## Large ribosomal subunit protein uL18c (RPL18), Arabidopsis thaliana

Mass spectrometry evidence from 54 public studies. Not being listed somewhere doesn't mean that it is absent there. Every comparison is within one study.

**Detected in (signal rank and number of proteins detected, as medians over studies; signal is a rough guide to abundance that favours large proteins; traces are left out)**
• whole plant — no. 410 of 4600 (5 studies, 99 to 960)
• shoot — no. 420 of 4400 (5 studies, 360 to 910)
• rosette — no. 530 of 3100 (4 studies, 330 to 830)
• seedling — no. 630 of 3800 (19 studies, middle half 380 to 1200)
• seedling (Arabidopsis thaliana with Actinacidiphila bryophytorum) — no. 580 of 2400 (1 study)
• seedling (Arabidopsis thaliana with Actinacidiphila cocklensis) — no. 660 of 2400 (1 study)
• seed — no. 1200 of 4600 (2 studies, 900 to 1500)
• leaf — no. 890 of 2600 (13 studies, middle half 360 to 930)
• embryo — no. 1200 of 1900 (1 study)

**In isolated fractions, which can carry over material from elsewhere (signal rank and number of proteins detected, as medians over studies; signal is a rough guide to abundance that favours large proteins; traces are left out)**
• seed, monosomes — no. 510 of 6300 (1 study)
• chloroplasts — no. 470 of 3700 (1 study)
• leaf, thylakoid membranes — no. 350 of 2000 (1 study)
• inflorescence, nuclei-enriched extract — no. 660 of 3200 (1 study)
• shoot, thylakoids — no. 670 of 2600 (1 study)

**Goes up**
• seeds of Arabidopsis thaliana Col-0; 48 h vs 26 h after imbibition: 3.1x (n=3)
• seeds of Arabidopsis thaliana Col-0; 72 h vs 48 h after imbibition: 1.9x (n=3)
• seeds of Arabidopsis thaliana accession Col-0; imbibed (48 h) vs freshly harvested seeds, polysomal fraction: 5.8x (n=3)
• whole seedlings of Arabidopsis thaliana Col-0 grown 3 days in the dark; 8 h white light vs 0 h (etiolated): 1.5x (n=3)
• whole seedlings of Arabidopsis thaliana Col-0 grown 3 days in the dark; 24 h white light vs 0 h (etiolated): 2.5x (n=3)
• whole seedlings of Arabidopsis thaliana Col-0 grown 3 days in the dark; 48 h white light vs 0 h (etiolated): 3.7x (n=3)
• whole seedlings of Arabidopsis thaliana Col-0 grown 3 days in the dark; 72 h white light vs 0 h (etiolated): 4.7x (n=3)
• whole seedlings of Arabidopsis thaliana Col-0 grown 3 days in the dark; 96 h white light vs 0 h (etiolated): 4.5x (n=3)
• Arabidopsis thaliana cell suspension cultures; light-grown vs dark-grown: quantified only in light (n=4)

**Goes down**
• seeds of Arabidopsis thaliana accession Cvi-0 vs seeds of Arabidopsis thaliana accession Col-0; Cvi-0 vs Col-0, imbibed seeds, monosomal fraction: 4.2x (n=3)
• 3-day-old Arabidopsis thaliana seedlings; bpg2 mutant with heterozygous uS10c deletion vs wild type: 2.4x (n=3)
• seedlings of Arabidopsis thaliana Col-0; 150 mM NaCl for 2 days vs untreated, in Col-0: 4.6x (n=3)
• seedlings of Arabidopsis thaliana bes1-D mutant; 150 mM NaCl for 2 days vs untreated, in bes1-D: 3.4x (n=3)
• 6-day-old Arabidopsis thaliana Col-0 seedlings; lincomycin vs untreated, in Col-0: 19x (n=3)
• 6-day-old Arabidopsis thaliana gun1-102 mutant seedlings; lincomycin vs untreated, in gun1-102 mutant: 7.8x (n=3)
• whole Arabidopsis thaliana plants; var1-1 mutant vs wild type, under cold stress at 12 °C: 2.8x (n=3)
• Arabidopsis thaliana Col-0 plants; nitrogen starvation vs control with nitrogen: 2.3x (n=4)
• Arabidopsis thaliana plants; nitrogen starvation vs control with nitrogen, in atg5 knockout: 8.7x (n=4)
• Arabidopsis thaliana plants; nitrogen starvation vs control with nitrogen, in atg7 knockout: 8.3x (n=4)
• Arabidopsis thaliana plants; nitrogen starvation vs control with nitrogen, in atg8 nine-gene mutant: 2.5x (n=4)

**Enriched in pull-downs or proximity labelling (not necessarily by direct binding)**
• immunoprecipitates from total extracts of Arabidopsis thaliana seedlings; RPL18 pull-down vs Col-0 control: quantified only in RPL18 IP (n=2)